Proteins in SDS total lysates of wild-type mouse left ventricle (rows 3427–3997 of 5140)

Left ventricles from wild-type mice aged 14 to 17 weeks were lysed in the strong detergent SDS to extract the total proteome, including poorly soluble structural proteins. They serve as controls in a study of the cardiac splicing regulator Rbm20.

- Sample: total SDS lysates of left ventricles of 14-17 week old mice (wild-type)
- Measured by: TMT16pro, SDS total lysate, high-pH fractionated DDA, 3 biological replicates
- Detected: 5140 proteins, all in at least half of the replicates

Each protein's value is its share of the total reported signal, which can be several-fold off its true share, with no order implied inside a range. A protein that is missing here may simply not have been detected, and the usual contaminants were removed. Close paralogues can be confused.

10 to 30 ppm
Abcg2 (Broad substrate specificity ATP-binding cassette transporter ABCG2); Abtb2 (Ankyrin repeat and BTB/POZ domain-containing protein 2); Acat2 (Acetyl-CoA acetyltransferase, cytosolic); Antxr2 (Anthrax toxin receptor 2); Arl1 (ADP-ribosylation factor-like protein 1); Arl2 (ADP-ribosylation factor-like protein 2); Armc6 (Armadillo repeat-containing protein 6); Aup1 (Lipid droplet-regulating VLDL assembly factor AUP1); Bche (Cholinesterase); Btd (Biotinidase); C1qa (Complement C1q subcomponent subunit A).
C2 (Complement C2); Cacna2d2 (Voltage-dependent calcium channel subunit alpha-2/delta-2); Capns1 (Calpain small subunit 1); Casz1 (Zinc finger protein castor homolog 1); Cc2d1a (Coiled-coil and C2 domain-containing protein 1A); Ccdc90b (Coiled-coil domain-containing protein 90B, mitochondrial); Cd55 (Complement decay-accelerating factor, GPI-anchored); Chmp1a (Charged multivesicular body protein 1a); Copz1 (Coatomer subunit zeta-1); Cwc27 (Spliceosome-associated protein CWC27 homolog); Cyp2s1 (Cytochrome P450 2S1).
Cyth1 (Cytohesin-1); D17h6s53e (Uncharacterized protein C6orf47 homolog); Dnaaf10 (Dynein axonemal assembly factor 10); Dnajb12 (DnaJ homolog subfamily B member 12); Eefsec (Selenocysteine-specific elongation factor); Elmod2 (ELMO domain-containing protein 2); Enpp3 (Ectonucleotide pyrophosphatase/phosphodiesterase family member 3); Fdx1 (Adrenodoxin, mitochondrial); Fip1l1 (Pre-mRNA 3'-end-processing factor FIP1); Gnb2 (Guanine nucleotide-binding protein G(I)/G(S)/G(T) subunit beta-2); Golph3 (Golgi phosphoprotein 3).
Gp5 (Platelet glycoprotein V); Grb10 (Growth factor receptor-bound protein 10); Grk2 (Beta-adrenergic receptor kinase 1); Gtf3c4 (General transcription factor 3C polypeptide 4); Heg1 (Protein HEG homolog 1); Hs1bp3 (HCLS1-binding protein 3); Hyal2 (Hyaluronidase-2); Igkv6-17 (Immunoglobulin kappa chain variable 6-17); Ilkap (Integrin-linked kinase-associated serine/threonine phosphatase 2C); Kcnq1 (Potassium voltage-gated channel subfamily KQT member 1); Kgd4 (Alpha-ketoglutarate dehydrogenase component 4).
Kif3a (Kinesin-like protein KIF3A); Kng2 (HMW kininogen-II); Lgals8 (Galectin-8); Lrrc10 (Leucine-rich repeat-containing protein 10); Lrrc57 (Leucine-rich repeat-containing protein 57); Lrsam1 (E3 ubiquitin-protein ligase LRSAM1); Lsg1 (Large subunit GTPase 1 homolog); Mcc (Mutated in colorectal cancers); Meak7 (MTOR-associated protein MEAK7); Mindy1 (Ubiquitin carboxyl-terminal hydrolase MINDY-1); Mndal (Myeloid cell nuclear differentiation antigen-like protein).
Mrc2 (C-type mannose receptor 2); Mrm3 (rRNA methyltransferase 3, mitochondrial); Mrpl46 (Large ribosomal subunit protein mL46); Mtrfr (Mitochondrial translation release factor in rescue); Mydgf (Myeloid-derived growth factor); Ndufaf3 (NADH dehydrogenase [ubiquinone] 1 alpha subcomplex assembly factor 3); Nufip2 (FMR1-interacting protein NUFIP2); Nup50 (Nuclear pore complex protein Nup50); Otud4 (OTU domain-containing protein 4); Pabpn1 (Polyadenylate-binding protein 2); Parp9 (Protein mono-ADP-ribosyltransferase PARP9).
Pcbp2 (Poly(rC)-binding protein 2); Pin4 (Peptidyl-prolyl cis-trans isomerase NIMA-interacting 4); Pip4p2 (Type 2 phosphatidylinositol 4,5-bisphosphate 4-phosphatase); Pisd (Phosphatidylserine decarboxylase proenzyme, mitochondrial); Plscr1 (Phospholipid scramblase 1); Pm20d2 (Xaa-Arg dipeptidase); Polg (DNA polymerase subunit gamma-1); Ppfia1 (Ppfia1 protein); Ppm1j (Protein phosphatase 1J); Ppp3cc (Serine/threonine-protein phosphatase 2B catalytic subunit gamma isoform); Prpsap2 (Phosphoribosyl pyrophosphate synthase-associated protein 2).
Ptpn1 (Tyrosine-protein phosphatase non-receptor type 1); Rab28 (Ras-related protein Rab-28); Rab8b (Ras-related protein Rab-8B); Rb1cc1 (RB1-inducible coiled-coil protein 1); Rhob (Rho-related GTP-binding protein RhoB); Riox2 (Ribosomal oxygenase 2); Rprd1b (Regulation of nuclear pre-mRNA domain-containing protein 1B); Rps12 (Small ribosomal subunit protein eS12); Rps6kb1 (Ribosomal protein S6 kinase beta-1); Septin6 (Septin-6); Sh2d4a (SH2 domain-containing protein 4A).
Sh3kbp1 (SH3 domain-containing kinase-binding protein 1); Slco3a1 (Solute carrier organic anion transporter family member 3A1); Smad4 (Mothers against decapentaplegic homolog 4); Stard7 (StAR-related lipid transfer protein 7, mitochondrial); Stk25 (Serine/threonine-protein kinase 25); Thoc5 (THO complex subunit 5 homolog); Thumpd3 (tRNA (guanine(6)-N(2))-methyltransferase THUMP3); Tmem33 (Transmembrane protein 33); Tnfaip8 (Tumor necrosis factor alpha-induced protein 8); Tnpo2 (Transportin-2); Trim54 (Tripartite motif-containing protein 54).
Vps51 (Vacuolar protein sorting-associated protein 51 homolog); Wrnip1 (ATPase WRNIP1); Wwox (WW domain-containing oxidoreductase); Wwp1 (NEDD4-like E3 ubiquitin-protein ligase WWP1); Xpnpep3 (Xaa-Pro aminopeptidase 3); Zbtb8os (Protein archease); Znf22 (Zinc finger protein 22).

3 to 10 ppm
0610012G03Rik (RIKEN cDNA 0610012G03 gene); Aaas (Aladin); Aamp (Angio-associated migratory protein); Aasdhppt (L-aminoadipate-semialdehyde dehydrogenase-phosphopantetheinyl transferase); Abcb6 (ATP-binding cassette sub-family B member 6); Actr3b (Actin-related protein 3B); Acyp1 (Acylphosphatase-1); Adcy5 (Adenylate cyclase type 5); Adgrl2 (Adhesion G protein-coupled receptor L2); Adhfe1 (Hydroxyacid-oxoacid transhydrogenase, mitochondrial); Adnp (Activity-dependent neuroprotector homeobox protein); Afg2a (ATPase family gene 2 protein homolog A); Agfg1 (Arf-GAP domain and FG repeat-containing protein 1); Akap8l (A-kinase anchor protein 8-like); Alcam (CD166 antigen); Aldob (Fructose-bisphosphate aldolase B).
Aldoc (Fructose-bisphosphate aldolase C); Alg5 (Dolichyl-phosphate beta-glucosyltransferase); Alkbh7 (Alpha-ketoglutarate-dependent dioxygenase alkB homolog 7, mitochondrial); Amdhd2 (N-acetylglucosamine-6-phosphate deacetylase); Anapc4 (Anaphase-promoting complex subunit 4); Angptl2 (Angiopoietin-related protein 2); Ankh (Mineralization regulator ANKH); Ap3s2 (AP-3 complex subunit sigma-2); App (Amyloid-beta precursor protein); Aqr (RNA helicase aquarius); Arap1 (Arf-GAP with Rho-GAP domain, ANK repeat and PH domain-containing protein 1); Arfgap3 (ADP-ribosylation factor GTPase-activating protein 3); Arl6ip6 (ADP-ribosylation factor-like protein 6-interacting protein 6); Armt1 (Damage-control phosphatase ARMT1); Arpc5 (Actin-related protein 2/3 complex subunit 5); Asap2 (Arf-GAP with SH3 domain, ANK repeat and PH domain-containing protein 2).
Atl1 (Atlastin-1); Atp1b2 (Sodium/potassium-transporting ATPase subunit beta-2); Atp9a (Probable phospholipid-transporting ATPase IIA); Babam1 (BRISC and BRCA1-A complex member 1); Bnip2 (BCL2/adenovirus E1B 19 kDa protein-interacting protein 2); Borcs6 (BLOC-1-related complex subunit 6); Brd2 (Bromodomain-containing protein 2); Btbd2 (BTB (POZ) domain-containing 2); Carhsp1 (Calcium-regulated heat stable protein 1); Casp7 (Caspase-7); Casp8 (Caspase-8); Casq1 (Calsequestrin-1); Cbl (E3 ubiquitin-protein ligase CBL); Cdc42bpa (Serine/threonine-protein kinase MRCK alpha); Cdh19 (Cadherin 19, type 2); Cdk11b (Cyclin-dependent kinase 11B).
Cdk2 (Cyclin-dependent kinase 2); Cdk6 (Cyclin-dependent kinase 6); Cdkn2aip (CDKN2A-interacting protein); Ceacam1 (Cell adhesion molecule CEACAM1); Cemip2 (Cell surface hyaluronidase); Ces1b (Carboxylic ester hydrolase); Ces2g (Carboxylic ester hydrolase); Cgnl1 (Cingulin-like protein 1); Chl1 (Neural cell adhesion molecule L1-like protein); Ciao3 (Cytosolic iron-sulfur assembly component 3); Cirbp (Cold-inducible RNA-binding protein); Cisd2 (CDGSH iron-sulfur domain-containing protein 2); Clpp (ATP-dependent Clp protease proteolytic subunit, mitochondrial); Cltb (Clathrin light chain B); Cnnm3 (Metal transporter CNNM3); Cnot10 (CCR4-NOT transcription complex subunit 10).
Col4a3 (Collagen alpha-3(IV) chain); Colec12 (Collectin-12); Coq8b (Atypical kinase COQ8B, mitochondrial); Cpd (Carboxypeptidase D); Crbn (Protein cereblon); Crlf3 (Cytokine receptor-like factor 3); Crybg3 (Beta/gamma crystallin domain-containing protein 3); Cryzl2 (Quinone oxidoreductase-like protein 2); Csnk1g2 (Casein kinase I isoform gamma-2); Cst3 (Cystatin-C); Ctbp2 (C-terminal-binding protein 2); Ctcf (Transcriptional repressor CTCF); Ctnnal1 (Alpha-catulin); Ctps2 (CTP synthase 2); Ctsa (Lysosomal protective protein); Cyb5a (Cytochrome b5).
Cyp20a1 (Cytochrome P450 20A1); Cyp27a1 (Sterol 26-hydroxylase, mitochondrial); Cyp2b10 (Cytochrome P450 2B10); Cyria (CYFIP-related Rac1 interactor A); Czib (CXXC motif containing zinc binding protein); Dab2 (Disabled homolog 2); Dad1 (Dolichyl-diphosphooligosaccharide--protein glycosyltransferase subunit DAD1); Dctn6 (Dynactin subunit 6); Ddx18 (ATP-dependent RNA helicase DDX18); Ddx20 (Probable ATP-dependent RNA helicase DDX20); Ddx23 (RNA helicase); Ddx39a (ATP-dependent RNA helicase DDX39A); Ddx47 (Probable ATP-dependent RNA helicase DDX47); Decr2 (Peroxisomal 2,4-dienoyl-CoA reductase [(3E)-enoyl-CoA-producing]); Dennd10 (DENN domain-containing protein 10); Dennd1b (DENN domain-containing protein 1B).
Denr (Density-regulated protein); Dhx36 (ATP-dependent DNA/RNA helicase DHX36); Dnajc30 (DnaJ homolog subfamily C member 30, mitochondrial); Dnm1 (Dynamin-1); Dock11 (Dedicator of cytokinesis protein 11); Dock2 (Dedicator of cytokinesis protein 2); Dock7 (Dedicator of cytokinesis protein 7); Dop1b (Protein DOP1B); Dpf3 (Zinc finger protein DPF3); Dpyd (Dihydropyrimidine dehydrogenase [NADP(+)]); Dpysl4 (Dihydropyrimidinase-related protein 4); Dusp3 (Dual specificity protein phosphatase 3); Eef1akmt1 (EEF1A lysine methyltransferase 1); Eef2k (Eukaryotic elongation factor 2 kinase); Efemp2 (EGF-containing fibulin-like extracellular matrix protein 2); Eif2d (Eukaryotic translation initiation factor 2D).
Eif3f (Eukaryotic translation initiation factor 3 subunit F); Eif3k (Eukaryotic translation initiation factor 3 subunit K); Eipr1 (EARP and GARP complex-interacting protein 1); Elmo2 (Engulfment and cell motility protein 2); Eloc (Elongin-C); Emc10 (ER membrane protein complex subunit 10); Emc3 (ER membrane protein complex subunit 3); Emd (Emerin); Eml4 (Echinoderm microtubule-associated protein-like 4); Engase (Cytosolic endo-beta-N-acetylglucosaminidase); Enoph1 (Enolase-phosphatase E1); Erbin (Erbin); Ergic1 (Endoplasmic reticulum-Golgi intermediate compartment protein 1); Erp29 (Endoplasmic reticulum resident protein 29); Esrra (Steroid hormone receptor ERR1); Ewsr1 (RNA-binding protein EWS).
Exosc7 (Exosome complex exonuclease RRP42); Exosc9 (Exosome complex component RRP45); F11r (Junctional adhesion molecule A); F9 (Coagulation factor IX); Fads1 (Acyl-CoA (8-3)-desaturase); Fam114a1 (Protein Noxp20); Fam50a (Protein FAM50A); Fbxo30 (F-box only protein 30); Fbxo6 (F-box only protein 6); Fcgrt (IgG receptor FcRn large subunit p51); Fcn1 (Ficolin-1); Fgd5 (FYVE, RhoGEF and PH domain-containing protein 5); Fgf1 (Fibroblast growth factor 1); Fgf13 (Fibroblast growth factor 13); Fgl2 (Fibroleukin); Fkbp7 (Peptidyl-prolyl cis-trans isomerase FKBP7).
Fryl (FRY-like transcription coactivator); Fsd1l (FSD1-like protein); Fto (Alpha-ketoglutarate-dependent dioxygenase FTO); Ganc (Neutral alpha-glucosidase C); Gfod1 (Glucose-fructose oxidoreductase domain-containing protein 1); Gipc1 (PDZ domain-containing protein GIPC1); Glb1 (Beta-galactosidase); Glrx5 (Glutaredoxin-related protein 5, mitochondrial); Gmppa (Mannose-1-phosphate guanylyltransferase regulatory subunit alpha); Gnpda2 (Glucosamine-6-phosphate deaminase 2); Gosr1 (Golgi SNAP receptor complex member 1); Gpaa1 (GPI-anchor transamidase component GPAA1); Gsta1 (Glutathione S-transferase A1); Gtf3c5 (General transcription factor 3C polypeptide 5); Gtpbp6 (Putative GTP-binding protein 6); Gusb (Beta-glucuronidase).
Habp4 (Intracellular hyaluronan-binding protein 4); Hdgfl3 (Hepatoma-derived growth factor-related protein 3); Hdhd3 (Haloacid dehalogenase-like hydrolase domain-containing protein 3); Hdhd5 (Haloacid dehalogenase-like hydrolase domain-containing 5); Heatr3 (HEAT repeat-containing protein 3); Helb (DNA helicase B); Herc2 (E3 ubiquitin-protein ligase HERC2); Hexim1 (Protein HEXIM1); Hmgcs1 (Hydroxymethylglutaryl-CoA synthase, cytoplasmic); Hsd11b1 (11-beta-hydroxysteroid dehydrogenase 1); Hspa1l (Heat shock 70 kDa protein 1-like); Icam1 (Intercellular adhesion molecule 1); Ighv1-47 (Immunoglobulin heavy variable 1-47); Ighv1-62-3 (Ig heavy chain V region 1-62-3); Ighv1-69 (Immunoglobulin heavy variable 1-69); Ighv1-76 (Immunoglobulin heavy variable 1-76).
Ighv14-1 (Immunoglobulin heavy variable 14-1); Ighv4-1 (Immunoglobulin heavy variable 4-1); Ighv6-3 (Immunoglobulin heavy variable 6-3); Igkv4-61 (Immunoglobulin kappa chain variable 4-61); Il6st (Interleukin-6 receptor subunit beta); Inf2 (Inverted formin-2); Inpp5k (Inositol polyphosphate 5-phosphatase K); Ints3 (Integrator complex subunit 3); Iqsec1 (IQ motif and SEC7 domain-containing protein 1); Ireb2 (Iron-responsive element-binding protein 2); Itgb5 (Integrin beta-5); Jam2 (Junctional adhesion molecule B); Kdr (Vascular endothelial growth factor receptor 2); Keap1 (Kelch-like ECH-associated protein 1); Kiaa2013 (Uncharacterized protein KIAA2013); Kif3b (Kinesin-like protein KIF3B).
Kifc3 (Kinesin-like protein KIFC3); Kpna4 (Importin subunit alpha-3); Krt18 (Keratin, type I cytoskeletal 18); Kyat1 (Kynurenine--oxoglutarate transaminase 1); L1cam (Neural cell adhesion molecule L1); Larp4 (La-related protein 4); Lemd3 (Inner nuclear membrane protein Man1); Lipt2 (Octanoyl-[acyl-carrier-protein]:protein N-octanoyltransferase LIPT2, mitochondrial); Llgl1 (Lethal(2) giant larvae protein homolog 1); Lman2l (VIP36-like protein); Loxl1 (Lysyl oxidase homolog 1); Lpcat3 (Lysophospholipid acyltransferase 5); Ltbp1 (Latent-transforming growth factor beta-binding protein 1); Ltn1 (E3 ubiquitin-protein ligase listerin); Luzp1 (Leucine zipper protein 1); Lyar (Cell growth-regulating nucleolar protein).
Lyz2 (Lysozyme C-2); Macroh2a2 (Core histone macro-H2A.2); Mafg (Transcription factor MafG); Man2b1 (Lysosomal alpha-mannosidase); Map3k4 (Mitogen-activated protein kinase kinase kinase 4); Map4k2 (Mitogen-activated protein kinase kinase kinase kinase 2); Map4k4 (Mitogen-activated protein kinase kinase kinase kinase 4); Map4k5 (Mitogen-activated protein kinase kinase kinase kinase 5); Mapkapk3 (MAP kinase-activated protein kinase 3); Masp1 (Mannan-binding lectin serine protease 1); Mettl13 (eEF1A lysine and N-terminal methyltransferase); Mib1 (E3 ubiquitin-protein ligase MIB1); Mical2 ([F-actin]-monooxygenase MICAL2); Micu1 (Calcium uptake protein 1, mitochondrial); Mief1 (Mitochondrial dynamics protein MID51); Mif (Macrophage migration inhibitory factor).
Mindy2 (Ubiquitin carboxyl-terminal hydrolase MINDY-2); Mios (GATOR2 complex protein MIOS); Mob1b (MOB kinase activator 1B); Mocs3 (Adenylyltransferase and sulfurtransferase MOCS3); Mospd1 (Motile sperm domain-containing protein 1); Mrpl14 (Large ribosomal subunit protein uL14m); Mrpl2 (Large ribosomal subunit protein uL2m); Mrpl30 (Large ribosomal subunit protein uL30m); Mrpl53 (Large ribosomal subunit protein mL53); Mrps10 (Small ribosomal subunit protein uS10m); Mrps14 (Small ribosomal subunit protein uS14m); Mrps16 (Small ribosomal subunit protein bS16m); Mrps17 (Small ribosomal subunit protein uS17m); Mrps18a (Large ribosomal subunit protein mL66); Mrps21 (Small ribosomal subunit protein bS21m); Mrps33 (Small ribosomal subunit protein mS33).
Mst1 (Hepatocyte growth factor-like protein); Msto1 (Protein misato homolog 1); Mterf3 (Transcription termination factor 3, mitochondrial); Mtg1 (Mitochondrial ribosome-associated GTPase 1); Mtg2 (Mitochondrial ribosome-associated GTPase 2); Mtmr9 (Myotubularin-related protein 9); Mto1 (5-taurinomethyluridine-[tRNA] synthase subunit MTO1, mitochondrial); Mtus1 (Microtubule-associated tumor suppressor 1 homolog); Myd88 (Myeloid differentiation primary response protein MyD88); Myo1e (Unconventional myosin-Ie); Myom3 (Myomesin-3); Naa10 (N-alpha-acetyltransferase 10); Ncbp1 (Nuclear cap-binding protein subunit 1); Ncbp3 (Nuclear cap-binding protein subunit 3); Ncor2 (Nuclear receptor corepressor 2); Nde1 (Nuclear distribution protein nudE homolog 1).
Necap2 (Adaptin ear-binding coat-associated protein 2); Nemf (Ribosome quality control complex subunit NEMF); Nfib (Nuclear factor 1 B-type); Nfix (Nuclear factor 1 X-type); Nfu1 (NFU1 iron-sulfur cluster scaffold homolog, mitochondrial); Nherf2 (Na(+)/H(+) exchange regulatory cofactor NHE-RF2); Nipbl (Nipped-B-like protein); Nit1 (Deaminated glutathione amidase); Nmnat3 (Nicotinamide/nicotinic acid mononucleotide adenylyltransferase 3); Nmral1 (NmrA-like family domain-containing protein 1); Noa1 (Nitric oxide-associated protein 1); Npr3 (Atrial natriuretic peptide receptor 3); Nubpl (Iron-sulfur cluster transfer protein NUBPL); Nudcd1 (NudC domain-containing protein 1); Nudt13 (NAD(P)H pyrophosphatase NUDT13, mitochondrial); Nup188 (Nucleoporin NUP188).
Nup210 (Nuclear pore membrane glycoprotein 210); Nup85 (Nuclear pore complex protein Nup85); Nutf2 (Nuclear transport factor 2); Ocrl (Inositol polyphosphate 5-phosphatase OCRL); Osbpl2 (Oxysterol-binding protein-related protein 2); P01644 (Ig kappa chain V-V region HP R16.7); P3h4 (Endoplasmic reticulum protein SC65); Paip1 (Polyadenylate-binding protein-interacting protein 1); Pbrm1 (Protein polybromo-1); Pcbd2 (Pterin-4-alpha-carbinolamine dehydratase 2); Pcid2 (PCI domain-containing protein 2); Pcnp (PEST proteolytic signal-containing nuclear protein); Pctp (Phosphatidylcholine transfer protein); Pdcd10 (Programmed cell death protein 10); Pdcl (Phosducin-like protein); Pdcl3 (Phosducin-like protein 3).
Pde4a (3',5'-cyclic-AMP phosphodiesterase 4A); Pdzd8 (PDZ domain-containing protein 8); Pelp1 (Proline-, glutamic acid- and leucine-rich protein 1); Pex10 (Peroxisome biogenesis factor 10); Pex16 (Peroxisomal membrane protein PEX16); Pex6 (Peroxisomal ATPase PEX6); Pfdn2 (Prefoldin subunit 2); Pgrmc2 (Membrane-associated progesterone receptor component 2); Phactr2 (Phosphatase and actin regulator); Phldb2 (Pleckstrin homology-like domain family B member 2); Pik3cb (Phosphatidylinositol 4,5-bisphosphate 3-kinase catalytic subunit beta isoform); Pitpnm1 (Membrane-associated phosphatidylinositol transfer protein 1); Pla2g6 (85/88 kDa calcium-independent phospholipase A2); Plcl1 (Inactive phospholipase C-like protein 1); Plekho2 (Pleckstrin homology domain-containing family O member 2); Plxna1 (Plexin-A1).
Plxnb1 (Plexin-B1); Pnkd (Probable thioesterase PNKD); Pofut2 (GDP-fucose protein O-fucosyltransferase 2); Poglut3 (Protein O-glucosyltransferase 3); Polb (DNA polymerase beta); Pold1 (DNA polymerase delta catalytic subunit); Polr2c (DNA-directed RNA polymerase II subunit RPB3); Ppip5k1 (Inositol hexakisphosphate and diphosphoinositol-pentakisphosphate kinase 1); Ppp1cc (Serine/threonine-protein phosphatase PP1-gamma catalytic subunit); Ppp1r14c (Protein phosphatase 1 regulatory subunit 14C); Ppp4r3a (Serine/threonine-protein phosphatase 4 regulatory subunit 3A); Prkag2 (5'-AMP-activated protein kinase subunit gamma-2); Prkrip1 (PRKR-interacting protein 1); Prmt9 (Protein arginine N-methyltransferase 9); Prnp (Major prion protein); Proc (Vitamin K-dependent protein C).
Prorp (Mitochondrial ribonuclease P catalytic subunit); Ptbp2 (Polypyrimidine tract-binding protein 2); Pten (Phosphatidylinositol 3,4,5-trisphosphate 3-phosphatase and dual-specificity protein phosphatase PTEN); Ptges3l (Putative protein PTGES3L); Ptma (Prothymosin alpha); Ptpn9 (Tyrosine-protein phosphatase non-receptor type 9); Ptpra (Receptor-type tyrosine-protein phosphatase alpha); Pwp1 (Periodic tryptophan protein 1 homolog); Pyroxd2 (Pyridine nucleotide-disulfide oxidoreductase domain-containing protein 2); Rab3a (Ras-related protein Rab-3A); Rab6b (Ras-related protein Rab-6B); Rabgap1l (Rab GTPase-activating protein 1-like); Rabggtb (Geranylgeranyl transferase type-2 subunit beta); Rabl3 (Rab-like protein 3); Rad23b (UV excision repair protein RAD23 homolog B); Rai14 (Ankycorbin).
Ranbp10 (Ran-binding protein 10); Rapgef2 (Rap guanine nucleotide exchange factor 2); Rasa1 (RAS p21 protein activator 1); Rasal2 (RAS protein activator-like 2); Rbbp5 (Retinoblastoma-binding protein 5); Rbbp6 (E3 ubiquitin-protein ligase RBBP6); Rbbp9 (Serine hydrolase RBBP9); Rcc1l (RCC1-like G exchanging factor-like protein); Renbp (N-acylglucosamine 2-epimerase); Reps1 (RalBP1-associated Eps domain-containing protein 1); Rfk (Riboflavin kinase); Rilp (Rab-interacting lysosomal protein); Rit1 (GTP-binding protein Rit1); Rmdn2 (Regulator of microtubule dynamics protein 2); Rnf20 (E3 ubiquitin-protein ligase BRE1A); Rp2 (Protein XRP2).
Rprd2 (Regulation of nuclear pre-mRNA domain-containing protein 2); Rps29 (Small ribosomal subunit protein uS14); Rrm2b (Ribonucleoside-diphosphate reductase subunit M2 B); Ryr1 (Ryanodine receptor 1); S100a13 (Protein S100-A13); Samd4a (Protein Smaug homolog 1); Sar1a (Small COPII coat GTPase SAR1A); Sbf2 (Myotubularin-related protein 13); Scfd2 (Sec1 family domain-containing protein 2); Sco2 (Protein SCO2 homolog, mitochondrial); Scyl1 (N-terminal kinase-like protein); Sdf2 (Stromal cell-derived factor 2); Sdhaf1 (Succinate dehydrogenase assembly factor 1, mitochondrial); Selenow (Selenoprotein W); Sema7a (Semaphorin-7A); Sephs2 (Selenide, water dikinase 2).
Septin5 (Septin-5); Serinc1 (Serine incorporator 1); Serpina6 (Corticosteroid-binding globulin); Setd7 (Histone-lysine N-methyltransferase SETD7); Sf1 (Splicing factor 1); Sh2b1 (SH2B adapter protein 1); Sh3bgrl (Adapter Sh3bgrl); Shc1 (SHC-transforming protein 1); Slain2 (SLAIN motif-containing protein 2); Slc12a6 (Solute carrier family 12 member 6); Slc1a5 (Neutral amino acid transporter B(0)); Slc25a10 (Mitochondrial dicarboxylate carrier); Slc25a24 (Mitochondrial adenyl nucleotide antiporter SLC25A24); Slc28a2 (Sodium/nucleoside cotransporter 2); Slc38a10 (Solute carrier family 38 member 10); Slc38a3 (Sodium-coupled neutral amino acid transporter 3).
Slc44a1 (Choline transporter-like protein 1); Slc4a1ap (Solute carrier family 4 (anion exchanger), member 1, adaptor protein); Smarca2 (SWI/SNF-related matrix-associated actin-dependent regulator of chromatin subfamily A member 2); Smndc1 (Survival of motor neuron-related-splicing factor 30); Snap47 (Synaptosomal-associated protein 47); Snrpd3 (Small nuclear ribonucleoprotein Sm D3); Snx3 (Sorting nexin-3); Sos1 (Son of sevenless homolog 1); Sparcl1 (SPARC-like protein 1); Ssh3 (Protein phosphatase Slingshot homolog 3); Ssr4 (Translocon-associated protein subunit delta); Stambp (STAM-binding protein); Stk11 (Serine/threonine-protein kinase STK11); Stub1 (E3 ubiquitin-protein ligase CHIP); Stx6 (Syntaxin-6); Suds3 (Sin3 histone deacetylase corepressor complex component SDS3).
Syne3 (Nesprin-3); Tap1 (Antigen peptide transporter 1); Tax1bp1 (Tax1-binding protein 1 homolog); Tbc1d1 (TBC1 domain family member 1); Tbc1d10b (TBC1 domain family member 10B); Tbc1d22a (TBC1 domain family member 22A); Tbc1d8b (TBC1 domain family member 8B); Tbca (Tubulin-specific chaperone A); Tbcd (Tubulin-specific chaperone D); Tbk1 (Serine/threonine-protein kinase TBK1); Tbl1x (F-box-like/WD repeat-containing protein TBL1X); Tcp11l2 (T-complex protein 11-like protein 2); Tfcp2 (Alpha-globin transcription factor CP2); Thbs2 (Thrombospondin-2); Thg1l (Probable tRNA(His) guanylyltransferase); Tma7 (Translation machinery-associated protein 7).
Tmcc1 (Transmembrane and coiled-coil domains protein 1); Tmem120a (Transmembrane protein 120A); Tmem160 (Transmembrane protein 160); Tmod3 (Tropomodulin-3); Tnc (Tenascin); Tnni1 (Troponin I, slow skeletal muscle); Tp53bp1 (TP53-binding protein 1); Tpp1 (Tripeptidyl-peptidase 1); Tppp3 (Tubulin polymerization-promoting protein family member 3); Tra2a (Transformer-2 protein homolog alpha); Traf2 (TNF receptor-associated factor 2); Trappc13 (Trafficking protein particle complex subunit 13); Trappc3 (Trafficking protein particle complex subunit 3); Trim21 (E3 ubiquitin-protein ligase TRIM21); Trim63 (E3 ubiquitin-protein ligase TRIM63); Trim7 (E3 ubiquitin-protein ligase TRIM7).
Trio (Triple functional domain protein); Tspan9 (Tetraspanin-9); Ttc12 (Tetratricopeptide repeat protein 12); Ttc39b (Tetratricopeptide repeat protein 39B); Tut4 (Terminal uridylyltransferase 4); Txlng (Gamma-taxilin); Txndc5 (Thioredoxin domain-containing protein 5); Uap1l1 (UDP-N-acetylhexosamine pyrophosphorylase-like protein 1); Ubac1 (Ubiquitin-associated domain-containing protein 1); Ubac2 (Ubiquitin-associated domain-containing protein 2); Ubr7 (Putative E3 ubiquitin-protein ligase UBR7); Uchl3 (Ubiquitin carboxyl-terminal hydrolase isozyme L3); Uck2 (Uridine-cytidine kinase 2); Urgcp (Up-regulator of cell proliferation); Urod (Uroporphyrinogen decarboxylase); Usp39 (Ubiquitin carboxyl-terminal hydrolase 39).
Vamp8 (Vesicle-associated membrane protein 8); Vps26c (Vacuolar protein sorting-associated protein 26C); Vps50 (Syndetin); Vps53 (Vacuolar protein sorting-associated protein 53 homolog); Vps8 (Vacuolar protein sorting-associated protein 8 homolog); Vta1 (Vacuolar protein sorting-associated protein VTA1 homolog); Wdr13 (WD repeat-containing protein 13); Wdr44 (WD repeat-containing protein 44); Wdr7 (WD repeat-containing protein 7); Wipi2 (WD repeat domain phosphoinositide-interacting protein 2); Ythdc1 (YTH domain-containing protein 1); Zc3hc1 (Zinc finger C3HC-type protein 1); Zfyve1 (Zinc finger FYVE domain-containing protein 1); Znf207 (BUB3-interacting and GLEBS motif-containing protein ZNF207); Znf326 (DBIRD complex subunit ZNF326); Znf598 (E3 ubiquitin-protein ligase ZNF598).
Zranb2 (Zinc finger Ran-binding domain-containing protein 2).